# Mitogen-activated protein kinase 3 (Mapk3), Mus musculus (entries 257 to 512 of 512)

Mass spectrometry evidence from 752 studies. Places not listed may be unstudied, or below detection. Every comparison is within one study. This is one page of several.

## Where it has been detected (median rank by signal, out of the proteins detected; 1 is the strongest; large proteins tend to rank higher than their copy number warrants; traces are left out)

- blastocyst [no. 1900 of 5200 (2 studies, 1500 to 2400)]
- submandibular gland [no. 1700 of 3900 (1 study)]
- lung fibroblasts [no. 2300 of 7100 (1 study)]
- ventral tegmental area [no. 1500 of 3200 (1 study)]
- leukemia stem cells [no. 2100 of 6100 (2 studies, 470 to 3700)]
- 1-cell embryo [no. 1200 of 2000 (2 studies, 970 to 1400)]
- Pfa1 cells [no. 1700 of 4100 (1 study)]
- T-cell blasts [no. 1700 of 4100 (1 study)]
- pluripotent stem cells [no. 2300 of 7000 (1 study)]
- CD4+ T cells [no. 2300 of 7100 (7 studies, 1700 to 3000)]
- head [no. 2100 of 5800 (1 study)]
- sublingual gland [no. 1700 of 3900 (1 study)]
- embryonic stem cells [no. 2000 of 5000 (23 studies, middle half 1700 to 2400)]
- kidney tubules [no. 2200 of 6100 (2 studies, 2000 to 2300)]
- motor cortex [no. 1300 of 2100 (1 study)]
- prostate [no. 1600 of 3100 (2 studies, 1500 to 1600)]
- heart left ventricle [no. 1900 of 4600 (4 studies, 1400 to 2200)]
- NSC-34 cells [no. 2200 of 6300 (1 study)]
- N9 microglia [no. 2300 of 6300 (1 study)]
- BMA3.1A7 cells [no. 2100 of 5500 (1 study)]
- cecal contents (microbial community with Mus musculus) [no. 1200 of 1800 (1 study)]
- kidney medullary cells [no. 1900 of 4200 (1 study)]
- lymph node T cells [no. 2500 of 7000 (1 study)]
- blood plasma [no. 1400 of 2400 (1 study)]
- spleen B cells [no. 2300 of 5900 (2 studies, 2200 to 2300)]
- cortical neurons (Mus musculus with West Nile virus) [no. 2100 of 4800 (1 study)]
- Hoxb8 progenitor cells [no. 2100 of 4800 (1 study)]
- spermatogonia [no. 2300 of 5900 (2 studies, 1500 to 3100)]
- liver [no. 2200 of 5300 (63 studies, middle half 1900 to 2700)]
- spleen T cells [no. 1800 of 3300 (1 study)]
- B cells [no. 2400 of 6000 (3 studies, 2100 to 4500)]
- gastruloids [no. 2200 of 5000 (1 study)]
- heart infarct border zone [no. 1700 of 2900 (1 study)]
- activated B cells [no. 2800 of 7800 (2 studies, 2500 to 3000)]
- induced regulatory T cells [no. 1900 of 3800 (1 study)]
- retinal progenitor cells [no. 2200 of 4700 (1 study)]
- mini-oocytes [no. 2500 of 6000 (1 study)]
- skeletal muscle [no. 2000 of 3700 (10 studies, middle half 1500 to 2200)]
- diaphragm [no. 2600 of 6100 (1 study)]
- naive CD4+ T cells [no. 2100 of 3800 (3 studies, 1800 to 2100)]
- reticulocytes [no. 1700 of 2500 (1 study)]
- naive CD8+ T cells [no. 2300 of 4700 (2 studies, 2300 to 2400)]
- muscle [no. 2000 of 3500 (1 study)]
- Th2 cells [no. 2900 of 7200 (2 studies, 810 to 5100)]
- osteoclasts [no. 2000 of 3400 (1 study)]
- cardiomyocytes [no. 2200 of 3900 (2 studies, 830 to 3700)]
- primary myoblasts [no. 2600 of 5000 (2 studies)]
- lineage-negative bone marrow cells [no. 2300 of 4000 (1 study)]
- marginal zone B cells [no. 2600 of 4900 (1 study)]
- splenic marginal zone B cells [no. 2600 of 4900 (1 study)]
- preMegE bone marrow progenitors [no. 2500 of 4200 (1 study)]
- MH22a cells [no. 3000 of 6300 (1 study)]
- spinal cord stem cell cultures [no. 2700 of 4900 (1 study)]
- activated CD4+ T cells [no. 2600 of 4600 (2 studies, 2200 to 3100)]
- ML-1 cells [no. 3300 of 7100 (1 study)]
- Th17 cells [no. 2700 of 4600 (2 studies, 1500 to 4000)]
- preCFU-E bone marrow progenitors [no. 2700 of 4400 (1 study)]
- bone marrow pro/pre-B cells [no. 2700 of 4200 (1 study)]
- hepatocytes [no. 3500 of 7100 (2 studies, 3400 to 3700)]
- Ba/F3 cells [no. 3100 of 5300 (2 studies, 3000 to 3200)]
- spinal cord neural stem cells [no. 3200 of 5400 (1 study)]
- embryo head [no. 4600 of 7400 (1 study)]
- mammary xenograft tumor (Homo sapiens with Mus musculus) [no. 4900 of 8100 (1 study)]

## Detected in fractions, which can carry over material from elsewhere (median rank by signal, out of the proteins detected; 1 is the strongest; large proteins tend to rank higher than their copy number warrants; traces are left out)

- brain microvessels, microvascular fragments [no. 250 of 9100 (1 study)]
- hippocampus, cytosol [no. 480 of 7800 (1 study)]
- brain endothelial cells, extracellular vesicles [no. 420 of 4900 (1 study)]
- dermal microvascular endothelial cells, extracellular vesicles [no. 340 of 3300 (1 study)]
- striatum synaptosomes, synaptosomes [no. 310 of 2500 (1 study)]
- cerebral cortex, cytosol [no. 580 of 8200 (1 study)]
- small intestine, extracellular vesicles [no. 200 of 900 (1 study)]
- lung, extracellular vesicles [no. 350 of 2600 (1 study)]
- intestinal organoids, mitochondria [no. 370 of 2700 (1 study)]
- MIN6 cells, extracellular vesicles [no. 240 of 1100 (1 study)]
- bone marrow, cytoplasm [no. 630 of 7300 (1 study)]
- C2C12 cells, cytoplasm [no. 620 of 6900 (1 study)]
- striatum, synaptosomes [no. 680 of 7800 (1 study)]
- cortical neuron neurites, neurites [no. 530 of 4500 (1 study)]
- hippocampus, synaptosomes [no. 640 of 6600 (2 studies, 340 to 950)]
- bone marrow neutrophils, neutrophil extracellular traps [no. 540 of 4600 (1 study)]
- iKras PDAC cells, OOPS organic phase [no. 430 of 2600 (1 study)]
- small intestinal epithelial cells, cytosol [no. 630 of 4900 (1 study)]
- cortical neurons, membranes [no. 400 of 1900 (1 study)]
- tail tendon, soluble fraction [no. 480 of 2600 (1 study)]
- cerebral cortex, synaptosomes [no. 870 of 8100 (1 study)]
- gonadal white adipocytes, culture medium [no. 850 of 6900 (1 study)]
- embryonic fibroblasts, cytoplasm [no. 490 of 2000 (1 study)]
- cultured cancer cell lines, extracellular vesicles [no. 400 of 1400 (1 study)]
- bone marrow neutrophils, neutrophil extracellular traps (Mus musculus with SFTS virus) [no. 720 of 4200 (1 study)]
- brain and spinal cord, myelin [no. 780 of 4400 (1 study)]
- hepatic stellate cells, cytosol [no. 680 of 3100 (1 study)]
- lung, nuclear extract [no. 1100 of 7400 (1 study)]
- bone marrow, membranes [no. 1200 of 8500 (1 study)]
- cortical neuron soma, soma [no. 1000 of 5800 (1 study)]
- mesothelial cells, cytosol [no. 860 of 4200 (1 study)]
- astrocytes, culture medium [no. 770 of 3400 (1 study)]
- heart left ventricle, soluble fraction [no. 820 of 3800 (1 study)]
- liver, extracellular matrix [no. 750 of 2800 (1 study)]
- brain, synaptoneurosomes [no. 960 of 4300 (1 study)]
- heart, membranes [no. 1100 of 4900 (1 study)]
- cerebral cortex, synaptoneurosomes [no. 1500 of 8600 (1 study)]
- primary myoblasts, cytoplasm [no. 1000 of 3800 (1 study)]
- frontal cortex, synaptosomes [no. 900 of 3000 (1 study)]
- cancer-associated fibroblasts, culture medium [no. 1000 of 3400 (1 study)]
- embryonic fibroblasts, membranes [no. 1100 of 3700 (1 study)]
- stem cells, chromatin [no. 1300 of 4300 (1 study)]
- inferior colliculus, synaptosome-enriched P2 fraction [no. 1400 of 4700 (1 study)]
- small intestinal epithelial cells, membranes [no. 1700 of 6400 (1 study)]
- embryonic stem cells, chromatin [no. 2100 of 7900 (1 study)]

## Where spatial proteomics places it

- cytosol [E14TG2a cells]
- actin-binding proteins [cortical neurons]

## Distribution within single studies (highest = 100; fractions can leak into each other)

- brain 100, kidney 49, liver 41
- lung 100, spleen 31, thymus 19
- 4-cell embryo 100, late 1-cell embryo 91, late 2-cell embryo 82, MII oocytes 80, down to blastocyst 26
- tendon 100, skeletal muscle 46, muscle-tendon junction 44
- cultured microglia 100, microglia 87, BV-2 cells 9
- brain 100, kidney 41, liver 37
- lung 100, brain 83, large intestine 77, stomach 65, down to liver 17
- sciatic nerve 100, dorsal root ganglion 43, dorsal spinal cord 26, paw skin 17
- fractions of neural stem cells: cytosol 100, whole 56, nucleus 18
- fractions of 4T1 cells: small extracellular vesicles 100, large extracellular vesicles 58, blebbisomes 35, 2800 g pellet 31, down to motile vesicles 14

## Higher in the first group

- secreted proteins in concentrated culture supernatant of mouse 9091 pancreatic cancer cells | trametinib plus nintedanib (3 days) vs untreated | 1.9x (n=3)
- mouse Ba/F3 cells expressing FLT3-ITD with the insertion in the juxtamembrane domain | quizartinib (24 h) vs untreated | 1.6x (n=4)
- single pre-implantation mouse embryos | mTOR inhibitor (5 days) vs normal E4.5 | 2.1x (n=4)
- mouse embryonic stem cells (E14TG2a) differentiated towards epiblast-like cells | 72 h of epiblast-like cell induction vs untreated | 1.8x (n=4)
- mouse E14Tg2a embryonic stem cells | serum/LIF steady state vs 2iL ground state | 1.6x (n=3)
- mouse E14Tg2a embryonic stem cells | epiblast-like stem cells (72 h) vs 2iL ground state | 1.7x (n=3)
- mouse E14Tg2a embryonic stem cells | 2iL to serum/LIF for 3 days vs 2iL | 1.8x (n=3)
- mouse E14Tg2a embryonic stem cells | 2iL to serum/LIF for 7 days vs 2iL | 1.8x (n=3)
- female 1.8 XX mouse embryonic stem cells | XO vs XX wild type | 1.6x (n=6)
- female 1.8 XX mouse embryonic stem cells | Klhl13 and Dusp9 heterozygous deletion vs XX wild type | 1.6x (n=6)
- heart tissue of mice | heterozygous Chchd10 mutant knock-in vs wild type | 1.3x (n=4)
- neutrophils differentiated from mouse Hoxb8 cells for 4 days vs mouse Hoxb8 cell-derived progenitors, before differentiation | day 4 neutrophils vs day 0 progenitors, control cells | 4.9x (n=3)
- mini-gut organoids grown from mouse Lgr5+ intestinal stem cells in Matrigel | differentiated enterocyte-like state (Wnt inhibition with IWP-2) vs crypt-like state (Wnt stimulation with CHIR99021) | 1.9x (n=3)
- mini-gut organoids grown in Matrigel from mouse Lgr5+ intestinal stem cells | differentiated (Wnt inhibition, IWP-2) vs crypt-like (Wnt stimulation, CHIR99021) | 1.9x (n=3)
- kidney of adult mice | unilateral ureteral obstruction vs sham operation | 17x (n=5)
- liver of male C57BL/6 mice | CCl4 vs olive oil control | 1.3x (n=3)
- livers of adult female mice after 24 h fasting | hepatocyte Tsc1 knockout with RagA GTP vs wild type | 1.4x (n=4)
- cytoplasmic fraction of livers from 3-month-old C57BL/6 mice | hepatocyte-specific Atg7 knockout vs control | 3.8x
- cytoplasmic fraction of livers from 3-month-old C57BL/6 mice | hepatocyte Atg7 knockout with p62 S351A vs control | 2.9x
- oocytes isolated from mouse ovaries | postnatal day 15 vs day 10 | 1.9x (n=6)
- sorted male germ cells from mouse testis | round spermatids vs late diplotene spermatocytes | 1.7x (n=3)
- sorted male germ cells from mouse testis | early diplotene vs late pachytene spermatocytes | 1.8x (n=3)
- testis of 11-month-old male mice | human aromatase overexpression (AROM+) vs wild type | 1.6x (n=3)

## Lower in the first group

- conditioned medium of lethally irradiated mouse 3T3-J2 fibroblast feeder cells | low-quality vs standard-quality feeder layer, medium at 16 h | 4.3x (n=3)
- primary B cells from mouse lymph nodes | activated vs naive | 2.2x (n=3)
- CD19+ B cells sorted from lymph nodes of adult C57BL/6 mice | LPS and IL-4 (24 h) vs naive | 2x (n=3)
- B cells purified from lymph nodes of adult C57BL/6 mice | anti-CD40 + IL-4 (40 h) vs naive | 1.7x (n=3)
- B cells purified from lymph nodes of adult C57BL/6 mice | anti-IgM (40 h) vs naive | 1.7x (n=3)
- B cells purified from lymph nodes of adult C57BL/6 mice | anti-IgM + anti-CD40 (40 h) vs naive | 2.1x (n=3)
- B cells purified from lymph nodes of adult C57BL/6 mice | anti-IgM + anti-CD40 + IL-4 (40 h) vs naive | 2.2x (n=3)
- B cells purified from lymph nodes of adult C57BL/6 mice | anti-IgM + IL-4 (40 h) vs naive | 2x (n=3)
- single pre-implantation mouse embryos | FOXO inhibitor vs none, both under mTOR inhibitor for 5 days | 1.8x (n=4)
- single pre-implantation mouse embryos | FOXO inhibitor vs none, both with L-carnitine under mTOR inhibitor for 5 days | 2.6x (n=5)
- primary CD4+ T cells from mice transduced with an empty vector | CD3/CD28 activation for 24 h vs non-stimulated, empty vector | 1.8x (n=4)
- primary CD4+ T cells from mice transduced with an empty vector | CD3/CD28 activation for 48 h vs non-stimulated, empty vector | 2.5x (n=4)
- CD8+ T cells from wild-type mice | CD3/CD28 stimulation for 48 h vs not stimulated, Foxk1 knockout | 1.9x (n=4)
- cochleae of male BALB/c mice vs cochleae of adult male BALB/c mice | neonatal vs normal-hearing adult | 2.3x (n=3)
- EpCAM+ colonic epithelial cells sorted from distal colon of C57BL/6 mice | wild-type C. rodentium-attached cells (6 dpi) vs uninfected | 2.3x (n=3)
- EpCAM+ colonic epithelial cells sorted from distal colon of C57BL/6 mice | CRM12 C. rodentium-attached cells (6 dpi) vs uninfected | 2.3x (n=3)
- mouse embryonic fibroblasts and early iPSC colonies during reprogramming with Yamanaka factors | CYLD-deficient vs wild-type, day 3 of reprogramming | 1.6x (n=3)
- mouse embryonic fibroblasts and early iPSC colonies during reprogramming with Yamanaka factors | CYLD-deficient vs wild-type, day 4 of reprogramming | 1.9x (n=3)
- conditioned medium (secretome) of cultured wild-type mouse hepatocytes | TGFB1 vs untreated, in wild-type hepatocytes | quantified only in WT control (n=4)
- immortalized mouse macrophages (wild type) | LPS (24 h) vs untreated | 1.6x (n=3)
- intestinal epithelial cells isolated from the colon of mice | wild-type Citrobacter rodentium infection vs uninfected | 1.5x (n=2)
- liver of BALB/c nude mice | SEKI melanoma xenograft cachexia vs tumour-free controls, males | 1.3x (n=2)
- liver of C57BL/6J mice | 4 weeks vs 1 week of age | 1.6x (n=10)
- cytoplasmic fraction of livers from 3-month-old C57BL/6 mice | p62 T352A knock-in vs p62 wild type, both with hepatocyte Atg7 knockout | 2.6x
- matrix vesicles isolated from extracellular matrix of MC3T3-E1 mouse osteoblast cultures | day 21 vs day 7 of osteogenic differentiation | 1.4x (n=3)
- mouse embryonic fibroblast (MEF) cells | osmotic stress (sucrose 450 mosm/L, 24 h) vs control medium, both mock transfected | 1.7x (n=5)
- mouse embryonic fibroblast (MEF) cells | osmotic stress (sucrose 450 mosm/L, 24 h) vs control medium, both Bpgm knockdown | 1.5x (n=5)
- oocyte-like cells (mini-oocytes) induced in culture from mouse embryonic stem cells vs fully grown oocytes collected from ovaries of mice | 4F mini-oocytes (day 21) vs in vivo fully grown oocytes | 1.7x (n=3)
- oocyte-like cells (mini-oocytes) induced in culture from mouse embryonic stem cells vs fully grown oocytes collected from ovaries of mice | 8F mini-oocytes (day 21) vs in vivo fully grown oocytes | 2.1x (n=3)
- naive CD4+ T cells purified from spleens of mice | 24 h activation with anti-CD3/CD28 vs resting, young mice | 2.8x (n=3)
- mouse NIH-3T3 fibroblasts | valinomycin with oleic acid vs valinomycin alone | 3x (n=3)
- mouse NIH/3T3 fibroblasts | cycloheximide vs control | 1.8x (n=4)

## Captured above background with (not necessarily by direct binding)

- streptavidin pull-downs from medial forebrain bundle of adult mice with APEX2 expressed in dopaminergic neurons | APEX2 labeling vs APEX2-negative control | 3.6x (n=4)
- streptavidin pull-downs from plantar paw skin of adult mice fed biotin water | Advillin-Cre TurboID vs Cre-negative control, both given biotin water | 6x (n=9)
- streptavidin pull-downs from ventral midbrain of adult mice with APEX2 expressed in dopaminergic neurons | APEX2 labeling vs APEX2-negative control | 6x (n=4)

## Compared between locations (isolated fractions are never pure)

- extracellular vesicles from mouse 4T1 breast cancer cells | MoVes vs small EVs | 6x lower (n=3)
- extracellular vesicles from mouse 4T1 breast cancer cells | MoVes vs large EVs | 4.5x lower (n=3)
- Mus musculus | brain capillary fraction vs whole brain lysate | 3.6x lower (n=4)
- Mus musculus synaptic membranes | cerebellum vs hippocampus, males | 1.6x higher (n=4)
- Mus musculus | GFP-positive interneurons vs GFP-negative cells, both from sham mice | 3.4x lower (n=6)
- Mus musculus | GFP-positive interneurons vs GFP-negative cells, both sham | 7x lower (n=6)
- Mus musculus | dentate gyrus granule cells vs CA pyramidal cells | 2x higher (n=2)
- Mus musculus | dorsal spinal cord vs dorsal root ganglia | 1.7x lower (n=6)
- FACS-sorted cells from mouse embryonic stem cell-derived gastruloids | RFP-positive vs reporter-negative cells | 1.5x higher (n=3)
- Mus musculus | kidney vs brain | 2.1x lower (n=2)
- Mus musculus | kidney vs brain | 2.5x lower (n=2)
- Mus musculus nuclear extract | kidney vs liver, ZT4 | 1.9x higher (n=3)
- Mus musculus nuclear extract | kidney vs liver, ZT7 | 1.8x higher (n=3)
- Mus musculus nuclear extract | kidney vs liver, ZT10 | 2x higher (n=3)
- Mus musculus | liver vs brain | 2.4x lower (n=2)
- Mus musculus | liver vs brain | 2.7x lower (n=2)
- Mus musculus | lung vs kidney | quantified only in lung (n=3)
- Mus musculus nuclear extract | lung vs liver, ZT7 | 8.1x higher (n=3)
- Mus musculus nuclear extract | lung vs liver, ZT10 | 5.7x higher (n=3)
- mouse neural stem cells | nucleus vs whole cell input | 3x lower (n=4)
- mouse neural stem cells | nucleus vs cytosol | 5.4x lower (n=4)
- Mus musculus | podocytes vs endothelial cells | 1.9x lower (n=5)
- heart tissue of mice | right atrium vs right ventricle | 1.6x higher (n=3)
- Mus musculus | epithelial cell-enriched fraction vs whole jejunum tissue | 1.5x lower (n=9)
- Mus musculus T-cell blasts | TIS vs parental cell lysate | 1.8x higher (n=3)
- Mus musculus T-cell blasts | exosomes vs parental cell lysate | 1.8x lower (n=3)
- Mus musculus T-cell blasts | TIS vs parental cell lysate | 2.9x higher (n=3)
- Mus musculus T-cell blasts | CD8+ vs CD4+ T-cell blast lysate | 1.6x lower (n=3)
- soleus muscle of mice, dissected into parts | tendon vs central muscle | 2.1x higher (n=4)
- soleus muscle of mice, dissected into parts | tendon vs muscle-tendon junction | 1.9x higher (n=4)
- Mus musculus | thymus vs spleen | 1.9x lower (n=3)

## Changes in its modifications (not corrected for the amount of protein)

- T203 phosphorylation (Q63844): 3T3-L1 adipocytes differentiated in culture from fibroblasts | BCNU and auranofin (2 h) vs untreated, both without insulin | 3.4x higher (n=4)
- T203 phosphorylation (Q63844): 3T3-L1 adipocytes differentiated in culture from fibroblasts | BCNU and auranofin (2 h) vs untreated, both stimulated with insulin | 3.3x higher (n=4)
- T203 phosphorylation (Q63844): 3T3-L1 adipocytes differentiated in culture from fibroblasts | insulin stimulation vs no insulin, both untreated | 19x higher (n=4)
- T203 phosphorylation (Q63844): mouse 3T3-L1 adipocytes differentiated in culture | insulin (100 nM, 10 min) vs no insulin, in control cells | 39x higher (n=6)
- T203 phosphorylation (Q63844): mouse 3T3-L1 adipocytes differentiated in culture | insulin (100 nM, 10 min) vs no insulin, in dexamethasone-treated cells | 63x higher (n=4)
- T203 phosphorylation (Q63844): mouse 3T3-L1 adipocytes differentiated in culture | insulin (100 nM, 10 min) vs no insulin, in MPQ-treated cells | 41x higher (n=4)
- T203 phosphorylation (Q63844): mouse 3T3-L1 adipocytes differentiated in culture | chronic insulin vs untreated, both insulin-stimulated | 13x lower (n=4); this study has 2 more such comparisons
- T203 phosphorylation (Q63844): mouse Ba/F3 cells expressing FLT3-ITD with the insertion in the juxtamembrane domain | quizartinib (24 h) vs untreated | 3.8x lower (n=4)
- T203 phosphorylation (Q63844): cultured hippocampal neurons from mouse embryos (DIV21) | high KCl (56 mM, 5 min) vs low KCl (5.6 mM, 5 min) | 1.7x higher (n=4)
- T203 phosphorylation (Q63844): hippocampus of adult male C57BL/6N mice | pilocarpine-induced status epilepticus vs mock treatment, both 4 h after, diazepam given to both | 1.8x higher (n=4)
- T203 phosphorylation (Q63844): hippocampus of adult male C57BL/6N mice | pilocarpine-induced status epilepticus vs mock treatment, both 24 h after, diazepam given to both | 1.6x higher (n=4)
- T203 phosphorylation (Q63844): hippocampus of adult male C57BL/6N mice | pilocarpine-induced status epilepticus vs mock treatment, 24 h, both given diazepam | 3x higher (n=4)
- T203 phosphorylation (Q63844): mouse NMuMG mammary epithelial cells stably expressing the indicated construct | Fgfr2 lacking exon 18 overexpression vs GFP | 2.2x higher (n=4)
- T203 phosphorylation (Q63844): mouse NMuMG mammary epithelial cells stably expressing the indicated construct | Fgfr2 lacking exon 18 vs full-length Fgfr2 | 2.5x higher (n=4)
- T203 phosphorylation (Q63844): mouse NMuMG mammary epithelial cells stably expressing the indicated construct | Fgfr2 lacking exon 18 fused to Bicc1 vs full-length Fgfr2 fused to Bicc1 | 1.7x higher (n=3)
- T203 phosphorylation (Q63844): isolated pancreatic islets of mice | norepinephrine (30 min) vs untreated | 1.4x lower (n=3)
- T203 and/or Y205 phosphorylation (Q63844): mouse Ba/F3 pro-B cells expressing JAK2 | EPO vs untreated, wild-type JAK2 | quantified only in WT EPO (n=4)
- T203 and/or Y205 phosphorylation (Q63844): mouse Ba/F3 pro-B cells expressing JAK2 | ruxolitinib and EPO vs EPO alone, wild-type JAK2 | quantified only in WT EPO (n=4)
- T203 and/or Y205 phosphorylation (Q63844): mouse embryonic stem cells (E14TG2a) differentiated towards epiblast-like cells | 5 min of epiblast-like cell induction vs untreated | 11x higher (n=4)
- T203 and/or Y205 phosphorylation (Q63844): mouse embryonic stem cells (E14TG2a) differentiated towards epiblast-like cells | 30 min of epiblast-like cell induction vs untreated | 8.5x higher (n=4)
- T203 and/or Y205 phosphorylation (Q63844): mouse embryonic stem cells (E14TG2a) differentiated towards epiblast-like cells | 1 h of epiblast-like cell induction vs untreated | 6.6x higher (n=4)
- T208 phosphorylation (Q63844): mouse 3T3-L1 adipocytes differentiated in culture | insulin (100 nM, 10 min) vs no insulin, in control cells | 51x higher (n=6)
- T208 phosphorylation (Q63844): mouse 3T3-L1 adipocytes differentiated in culture | insulin (100 nM, 10 min) vs no insulin, in MPQ-treated cells | quantified only in MPQ insulin (n=4)
- T208 phosphorylation (Q63844): mouse 3T3-L1 adipocytes differentiated in culture | chronic insulin vs untreated, both insulin-stimulated | 15x lower (n=4)
- T208 phosphorylation (Q63844): mouse 3T3-L1 adipocytes differentiated in culture | TNF vs untreated, both insulin-stimulated | 1.9x lower (n=4)
- T208 phosphorylation (Q63844): mouse 3T3-L1 adipocytes differentiated in culture | antimycin A vs untreated, both insulin-stimulated | 1.7x lower (n=4)
- Y205 phosphorylation (Q63844): 3T3-L1 adipocytes differentiated in culture from fibroblasts | BCNU and auranofin (2 h) vs untreated, both without insulin | 4x higher (n=4)
- Y205 phosphorylation (Q63844): 3T3-L1 adipocytes differentiated in culture from fibroblasts | BCNU and auranofin (2 h) vs untreated, both stimulated with insulin | 2.8x higher (n=4)
- Y205 phosphorylation (Q63844): 3T3-L1 adipocytes differentiated in culture from fibroblasts | insulin stimulation vs no insulin, both untreated | 15x higher (n=4)
- Y205 phosphorylation (Q63844): mouse 3T3-L1 adipocytes differentiated in culture | insulin (100 nM, 10 min) vs no insulin, in control cells | 25x higher (n=6)
- Y205 phosphorylation (Q63844): mouse 3T3-L1 adipocytes differentiated in culture | insulin (100 nM, 10 min) vs no insulin, in chronic insulin-treated cells | 8x higher (n=4)
- Y205 phosphorylation (Q63844): mouse 3T3-L1 adipocytes differentiated in culture | insulin (100 nM, 10 min) vs no insulin, in dexamethasone-treated cells | 24x higher (n=4)
- Y205 phosphorylation (Q63844): mouse 3T3-L1 adipocytes differentiated in culture | insulin (100 nM, 10 min) vs no insulin, in TNF-treated cells | 16x higher (n=4); this study has 7 more such comparisons
- Y205 phosphorylation (Q63844): mouse Ba/F3 cells expressing FLT3-ITD with the insertion in the juxtamembrane domain | quizartinib (1.5 h) vs untreated | 3.8x lower (n=4)
- Y205 phosphorylation (Q63844): short-term expanded primary CD4+ T cells from mouse lymph nodes and spleen | TCR stimulation (15 s) vs unstimulated | 15x higher (n=3)
- Y205 phosphorylation (Q63844): short-term expanded primary CD4+ T cells from mouse lymph nodes and spleen | TCR stimulation (30 s) vs unstimulated | 28x higher (n=3)
- Y205 phosphorylation (Q63844): short-term expanded primary CD4+ T cells from mouse lymph nodes and spleen | TCR stimulation (120 s) vs unstimulated | 48x higher (n=3)
- Y205 phosphorylation (Q63844): short-term expanded primary CD4+ T cells from mouse lymph nodes and spleen | TCR stimulation (300 s) vs unstimulated | 29x higher (n=3)
- Y205 phosphorylation (Q63844): short-term expanded primary CD4+ T cells from mouse lymph nodes and spleen | TCR stimulation (600 s) vs unstimulated | 13x higher (n=3)
- Y205 phosphorylation (Q63844): ULK1/ULK2 double knockout mouse embryonic fibroblasts | HBSS starvation (1 h) vs fed DMEM, in ULK1-re-expressing cells | 6x lower (n=5)
- Y205 phosphorylation (Q63844): left ventricle tissue of adult mice | enalapril and metoprolol vs saline, in sham-operated mice | 2.1x lower (n=6)
- Y205 phosphorylation (Q63844): cultured hippocampal neurons from mouse embryos (DIV21) | high KCl (56 mM, 5 min) vs low KCl (5.6 mM, 5 min) | 1.5x higher (n=4)
- Y205 phosphorylation (Q63844): hippocampus of adult male C57BL/6N mice | pilocarpine-induced status epilepticus vs mock treatment, both 4 h after, diazepam given to both | 1.7x higher (n=4)
- Y205 phosphorylation (Q63844): hippocampus of adult male C57BL/6N mice | pilocarpine-induced status epilepticus vs mock treatment, both 24 h after, diazepam given to both | 1.4x higher (n=4)
- Y205 phosphorylation (Q63844): quiescent primary lung fibroblasts from mice, grown to confluence in culture | 450 mOsm/l medium vs 350 mOsm/l control, both at 37 °C | 1.3x lower (n=2)
- Y205 phosphorylation (Q63844): quiescent primary lung fibroblasts from mice, grown to confluence in culture | 32 °C vs 37 °C, both in 350 mOsm/l medium | 1.9x lower (n=2)
- Y205 phosphorylation (Q63844): mouse NMuMG mammary epithelial cells stably expressing the indicated construct | Fgfr2 lacking exon 18 overexpression vs GFP | 1.8x higher (n=4)